== Polar metabolite concentrations in interstitial fluid of subcutaneous mouse pancreatic tumours ==

Pancreatic ductal adenocarcinoma cells were grown as subcutaneous tumours in mice. Tumours were dissected, rinsed and spun gently on a nylon mesh to collect tumour interstitial fluid, the extracellular fluid that bathes the tumour cells. Absolute metabolite concentrations were measured by hydrophilic-interaction LC-MS in negative ion mode against chemical standards and isotope-labelled internal standards.

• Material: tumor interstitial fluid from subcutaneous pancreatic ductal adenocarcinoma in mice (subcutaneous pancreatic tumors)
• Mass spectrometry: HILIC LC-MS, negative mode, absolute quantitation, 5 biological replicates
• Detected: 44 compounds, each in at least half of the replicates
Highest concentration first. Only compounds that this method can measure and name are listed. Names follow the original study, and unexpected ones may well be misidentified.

• Glucose
• Lactic acid
• Glutamic acid
• Dihydroxyacetone phosphate
• Citric acid
• Phosphoethanolamine
• Aspartic acid
• Malic acid
• Ascorbic acid
• Glucose 6-phosphate
• Succinic acid
• Hexose phosphate
• Allantoin
• 2-Hydroxybutyric acid
• Ribose 5-phosphate
• Uracil
• Pyruvic acid
• Itaconic acid
• Xanthine
• 3-Hydroxybutyric acid
• 3-Phosphoglyceric acid
• 2-Hydroxyglutaric acid
• Thiamine
• 3-Methyl-2-oxovaleric acid
• 3-Hydroxyisobutyric acid
• 2-Oxoglutaric acid
• Thymidine
• UDP-N-acetylglucosamine
• 2-Ketoisovaleric acid
• CTP
• Fumaric acid
• cis-Aconitic acid
• AMP
• Glyceric acid
• 4-Aminobenzoic acid
• dTMP
• Cysteic acid
• UDP-glucose
• N6,N6,N6-Trimethyllysine
• Sorbitol
• 3-Methylpyruvic acid
• Argininosuccinic acid
• Orotic acid
• 5'-Methylthioadenosine

Glucose and lactate lead the list, with glutamate next. Metabolites usually confined to cells, such as dihydroxyacetone phosphate, glucose 6-phosphate and phosphoethanolamine, are relatively prominent, which may reflect release from dying cells or some cell breakage during centrifugal fluid isolation.